Pycr2 (Pyrroline-5-carboxylate reductase 2), Mus musculus [Q922Q4] (entries 1 to 198 of 396)

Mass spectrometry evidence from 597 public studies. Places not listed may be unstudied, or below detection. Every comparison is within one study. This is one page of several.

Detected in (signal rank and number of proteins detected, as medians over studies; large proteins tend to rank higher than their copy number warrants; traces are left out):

• MIN6 cells  #190 of 5600 (2 studies, 160 to 220)
• KP-1 cells  #240 of 3600 (1 study)
• pancreatic cancer organoids  #310 of 5100 (1 study)
• CGR8 cells  #360 of 6000 (1 study)
• KPK cells  #300 of 3700 (1 study)
• mIMCD-3 cells  #400 of 5100 (2 studies, 360 to 450)
• hepatoma cells  #540 of 8600 (1 study)
• iKras PDAC cells  #460 of 5100 (1 study)
• NCU10K cells  #410 of 3600 (1 study)
• BMA3.1A7 cells  #520 of 5500 (1 study)
• J774A.1 cells  #540 of 5900 (1 study)
• pancreatic islets  #530 of 5500 (7 studies, 270 to 940)
• immortalized macrophages  #430 of 3400 (2 studies, 370 to 480)
• AML12 cells  #480 of 4100 (3 studies, 430 to 610)
• MEF cells  #560 of 5100 (1 study)
• LLC cells  #590 of 5500 (1 study)
• E0771 cells  #620 of 6000 (1 study)
• activated splenocytes  #580 of 5000 (1 study)
• small cell lung cancer cells  #620 of 5700 (1 study)
• Neuro-2a cells  #640 of 5200 (4 studies, 430 to 1500)
• hematopoietic progenitor cells  #730 of 6600 (1 study)
• primary myoblasts  #660 of 5000 (2 studies, 610 to 710)
• EpH4 cells  #400 of 1800 (1 study)
• pluripotent stem cells  #810 of 7000 (1 study)
• IMG microglial cells  #850 of 7700 (2 studies, 720 to 990)
• Y1 cells  #570 of 3400 (1 study)
• TtT/GF cells  #430 of 2000 (1 study)
• Paneth cells (Mus musculus with Salmonella enterica)  #660 of 4600 (1 study)
• Paneth cells  #670 of 4600 (1 study)
• gastruloids  #700 of 5000 (1 study)
• LM3 cells  #770 of 5800 (1 study)
• GT1-7 cells  #620 of 3700 (1 study)
• bEnd.3 cells  #750 of 5300 (2 studies, 480 to 1000)
• submandibular gland  #640 of 3900 (1 study)
• blood progenitor cells  #950 of 8300 (1 study)
• Hoxb8-derived macrophages  #760 of 5100 (2 studies, 720 to 790)
• lymph node T cells  #940 of 7000 (1 study)
• immortalized bone marrow-derived macrophages  #750 of 4400 (5 studies, 640 to 1600)
• pancreas  #790 of 4800 (4 studies, 580 to 860)
• embryonic stem cells  #800 of 4900 (25 studies, middle half 620 to 980)
• dentate gyrus  #800 of 4700 (1 study)
• lung adenocarcinoma cells  #880 of 5500 (1 study)
• prostate  #660 of 3100 (2 studies, 530 to 790)
• BV-2 cells  #940 of 6100 (4 studies, 630 to 1400)
• fibroblasts  #970 of 6400 (2 studies, 820 to 1100)
• somites  #1100 of 7500 (1 study)
• intestinal epithelial cells  #1100 of 7300 (1 study)
• Hepa 1-6 cells  #980 of 6100 (2 studies, 940 to 1000)
• anterior presomitic mesoderm  #1100 of 7500 (1 study)
• CD8+ T cells  #1000 of 6500 (15 studies, middle half 940 to 1300)
• liver-recruited macrophages  #860 of 4600 (1 study)
• type II pneumocytes  #510 of 1600 (1 study)
• hippocampal neurons  #1100 of 8000 (1 study)
• stomach  #1100 of 7700 (3 studies, 930 to 2400)
• lung fibroblasts  #1100 of 7100 (1 study)
• Pfa1 embryonic fibroblasts  #570 of 1900 (1 study)
• sublingual gland  #810 of 3900 (1 study)
• C2C12 cells  #1000 of 6100 (2 studies, 830 to 1200)
• reprogrammed hepatocytes  #810 of 3800 (1 study)
• spinal cord neural stem cells  #960 of 5400 (1 study)
• γδT17 cells  #1000 of 6100 (1 study)
• posterior presomitic mesoderm  #1100 of 7400 (1 study)
• head  #1000 of 5800 (1 study)
• alveolar type 2 cells  #810 of 3700 (1 study)
• Ba/F3 cells  #940 of 4900 (3 studies, 660 to 1400)
• neural stem cells  #800 of 3600 (4 studies, 520 to 2100)
• MutuDC cells  #1100 of 6400 (1 study)
• cancer-associated fibroblasts  #1000 of 5500 (1 study)
• pancreatic cancer cells  #1100 of 7100 (1 study)
• primary neurons  #1300 of 9200 (1 study)
• B16 cells  #1000 of 5600 (1 study)
• calvarial osteoblasts  #980 of 4800 (1 study)
• periodontal ligament  #310 of 500 (1 study)
• embryonic cerebral cortex  #1100 of 6200 (2 studies, 1000 to 1200)
• spinal cord macrophages  #1300 of 8400 (1 study)
• RAW264.7 cells  #1000 of 5100 (4 studies, 740 to 1300)
• astrocytes  #1200 of 6800 (2 studies, 520 to 1900)
• NIH-3T3 cells  #1000 of 4900 (7 studies, 600 to 2200)
• cultured microglia  #1200 of 7000 (1 study)
• Pfa1 cells  #950 of 4100 (1 study)
• thymus  #1300 of 7800 (3 studies, 1100 to 1600)
• muscle satellite cells  #790 of 2700 (1 study)
• activated B cells  #1300 of 7800 (2 studies, 1000 to 1600)
• Purkinje cells  #790 of 2600 (1 study)
• quadriceps muscle  #1100 of 4700 (2 studies, 1000 to 1100)
• activated T cells  #740 of 2300 (1 study)
• embryonic fibroblasts  #1100 of 4700 (25 studies, middle half 800 to 1200)
• spleen T cells  #900 of 3300 (1 study)
• Th17 cells  #1100 of 4600 (2 studies, 870 to 1300)
• spleen B cells  #1200 of 5900 (2 studies, 1200 to 1300)
• MPC3 cells  #800 of 2500 (1 study)
• pre-B cells  #890 of 3100 (1 study)
• neuroblastoma tumor  #1500 of 8200 (2 studies, 1300 to 1600)
• bone marrow inflammatory monocytes  #1300 of 6700 (1 study)
• cardiac outflow tract  #1300 of 6200 (1 study)
• proximal colon  #1300 of 5900 (1 study)
• mixed forebrain culture  #960 of 3300 (1 study)
• CD4+ T cells  #1400 of 6600 (8 studies, middle half 1100 to 1500)
• peritoneal macrophages  #1400 of 6800 (1 study)
• colon (Mus musculus with Citrobacter rodentium)  #1200 of 4700 (1 study)
• lens  #940 of 3100 (2 studies, 800 to 1100)
• pulmonary artery smooth muscle cells  #810 of 2200 (1 study)
• colon epithelial cells  #1200 of 4700 (5 studies, 880 to 2700)
• pericytes  #1200 of 5000 (1 study)
• preCFU-E bone marrow progenitors  #1200 of 4400 (1 study)
• gastric epithelial cells  #1200 of 4400 (1 study)
• leukemia stem cells  #1400 of 6100 (2 studies, 540 to 2200)
• tenocytes  #1400 of 6200 (1 study)
• bone marrow pro/pre-B cells  #1100 of 4200 (1 study)
• RAW264.7 cells (Mus musculus with Streptococcus suis)  #940 of 2800 (1 study)
• pancreatic epithelial cells  #1300 of 5400 (1 study)
• splenic red pulp macrophages  #1400 of 6400 (1 study)
• fetal liver HSPCs  #1100 of 3800 (1 study)
• skin  #1400 of 5400 (2 studies, 1100 to 1600)
• CLU177 cells  #1200 of 4100 (1 study)
• preMegE bone marrow progenitors  #1200 of 4200 (1 study)
• AML cells  #1400 of 5600 (1 study)
• skin fibroblasts  #1400 of 5400 (1 study)
• 3T3-L1 adipocytes  #1000 of 3000 (1 study)
• cortical neurons  #1400 of 5500 (7 studies, 830 to 1500)
• NSC-34 cells  #1500 of 6300 (1 study)
• lung tumor  #1300 of 5000 (2 studies, 1300 to 1400)
• T cells  #1500 of 6100 (3 studies, 640 to 1700)
• Hoxb8 progenitor cells  #1300 of 4800 (1 study)
• C2C12 myotubes  #1200 of 3700 (4 studies, 1000 to 1300)
• N9 microglia  #1500 of 6300 (1 study)
• cerebral microvessels  #920 of 2300 (1 study)
• sperm  #1300 of 4200 (3 studies, 840 to 1500)
• spleen  #1500 of 6300 (12 studies, middle half 1400 to 1700)
• colon epithelium (Mus musculus with Citrobacter rodentium)  #1500 of 6300 (1 study)
• cerebellum  #1500 of 6000 (7 studies, 1200 to 3200)
• nucleus accumbens  #1400 of 5400 (1 study)
• naive CD8+ T cells  #1400 of 4700 (2 studies, 1200 to 1500)
• cytotoxic T cells  #1600 of 6600 (5 studies, 1200 to 1800)
• natural killer cells  #1300 of 4600 (2 studies, 990 to 1700)
• cultured hippocampal neurons  #1300 of 4400 (1 study)
• bone marrow  #1300 of 4400 (4 studies, 610 to 1500)
• cardiac endothelial cells  #930 of 2100 (1 study)
• midbrain  #1400 of 5100 (1 study)
• lymph node fibroblastic reticular cells  #1100 of 2800 (1 study)
• bone marrow-derived dendritic cells  #1100 of 2900 (2 studies, 620 to 1600)
• T-cell blasts  #1300 of 4100 (1 study)
• ventral tegmental area  #1200 of 3200 (1 study)
• microglia  #1500 of 5600 (10 studies, middle half 1300 to 1700)
• distal colon  #1600 of 6000 (1 study)
• hematopoietic stem cells  #1500 of 5100 (2 studies, 710 to 2200)
• retinal progenitor cells  #1400 of 4700 (1 study)
• gonadal white adipocytes  #1800 of 7600 (1 study)
• ileum  #1600 of 6100 (1 study)
• lacrimal gland  #800 of 1500 (1 study)
• lung  #1700 of 6300 (14 studies, middle half 1300 to 2200)
• bone marrow-derived dendritic cells (Mus musculus with Murine coronavirus)  #1100 of 2600 (1 study)
• Hoxb8-derived neutrophils  #1400 of 3900 (1 study)
• kidney medullary cells  #1400 of 4200 (1 study)
• forebrain excitatory neurons  #1500 of 4700 (1 study)
• preosteoclasts  #1700 of 5600 (1 study)
• dorsal root ganglion  #2000 of 7900 (3 studies, 980 to 2000)
• B16-F10 cells  #1900 of 7400 (1 study)
• intestinal organoids  #1500 of 4600 (3 studies, 920 to 1800)
• spermatogonia  #1800 of 5900 (2 studies, 1600 to 1900)
• cortical cultures (Mus musculus with Human alphaherpesvirus 1)  #1500 of 4100 (1 study)
• paw skin  #1900 of 6900 (2 studies, 1600 to 2300)
• small intestine epithelium  #1600 of 4900 (1 study)
• thoracic aorta  #2100 of 7900 (1 study)
• corpus callosum  #1700 of 5100 (2 studies, 1500 to 1800)
• bone marrow monocytes  #1500 of 4100 (1 study)
• cortico-hippocampal neurons  #1400 of 3800 (1 study)
• bone marrow-derived macrophages  #1500 of 4300 (12 studies, middle half 1400 to 2300)
• testis  #2000 of 7200 (5 studies, 1500 to 2500)
• Th2 cells  #2000 of 7200 (2 studies, 1300 to 2700)
• podocytes  #1800 of 5500 (2 studies, 1700 to 1800)
• brainstem  #1700 of 5000 (2 studies, 1200 to 2200)
• muscle stem cells  #1900 of 5900 (2 studies, 1800 to 1900)
• marginal zone B cells  #1700 of 4900 (1 study)
• splenic marginal zone B cells  #1700 of 4900 (1 study)
• prefrontal cortex  #1900 of 6200 (3 studies, 1400 to 2600)
• nucleus pulposus  #1600 of 4300 (1 study)
• cortical neurons (Mus musculus with West Nile virus)  #1700 of 4800 (1 study)
• ovary  #2100 of 6900 (2 studies, 1900 to 2200)
• lung tumor-derived cells  #1100 of 1800 (1 study)
• RIL-175 cells  #1100 of 1900 (1 study)
• glomerular endothelial cells  #1600 of 4000 (1 study)
• spinal cord stem cell cultures  #1800 of 4900 (1 study)
• skeletal muscle  #1500 of 3800 (5 studies, 1400 to 6000)
• hippocampus  #1700 of 4500 (36 studies, middle half 1500 to 2000)
• peritoneal exudate cells  #1700 of 4700 (1 study)
• brain  #1900 of 5700 (36 studies, middle half 1500 to 2400)
• blood basophils  #1600 of 3700 (1 study)
• cerebral cortex  #2000 of 6300 (11 studies, middle half 1600 to 2200)
• cortical cultures  #1700 of 4200 (1 study)
• cortical GFP-negative cells  #1700 of 3900 (2 studies, 1500 to 1800)
• kidney glomerulus  #2500 of 8800 (1 study)
• intestine  #2400 of 7800 (2 studies, 1500 to 3300)
• neocortex  #1900 of 5100 (1 study)
• embryo head  #2300 of 7400 (1 study)
• monocytic MDSCs  #1200 of 1900 (1 study)
• LSK hematopoietic stem and progenitor cells  #1000 of 1500 (1 study)
• inhibitory forebrain neurons  #1700 of 3800 (1 study)